== Central carbon metabolites in Synechococcus elongatus PCC 11802 grown at ambient CO2 ==

Synechococcus elongatus PCC 11802 is a fast-growing freshwater cyanobacterium that was isolated from a lake in Mumbai. Here, cells grown photoautotrophically in shake flasks under ambient air at 38 °C were harvested in exponential phase. A targeted panel of metabolites was measured by liquid chromatography–mass spectrometry, and each was quantified against a fully 13C-labelled cyanobacterial extract that served as an internal standard.

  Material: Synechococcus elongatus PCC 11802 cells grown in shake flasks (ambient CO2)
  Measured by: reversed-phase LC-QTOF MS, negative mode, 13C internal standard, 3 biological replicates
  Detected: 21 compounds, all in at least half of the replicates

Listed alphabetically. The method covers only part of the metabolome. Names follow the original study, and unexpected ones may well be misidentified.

  3-Phosphoglyceric acid
  Acetyl-CoA
  ADP
  ADP-glucose
  AMP
  Aspartic acid
  ATP
  Fructose 1,6-bisphosphate
  Fructose 6-phosphate
  Glucose 6-phosphate
  Glutamic acid
  Glutamine
  Glycerol 3-phosphate
  Phosphoenolpyruvic acid
  Ribulose 1,5-bisphosphate
  Sedoheptulose 1,7-bisphosphate
  Sedoheptulose 7-phosphate
  Succinic acid
  Sucrose
  Sucrose 6-phosphate
  UDP-glucose

The panel covers intermediates of the Calvin–Benson cycle (ribulose 1,5-bisphosphate, 3-phosphoglycerate, sedoheptulose phosphates), glycolysis, sucrose and glycogen precursor synthesis (sucrose 6-phosphate, ADP-glucose, UDP-glucose), adenine nucleotides and a few amino acids. Each value is a ratio to its own labelled counterpart, so levels cannot be compared between different metabolites.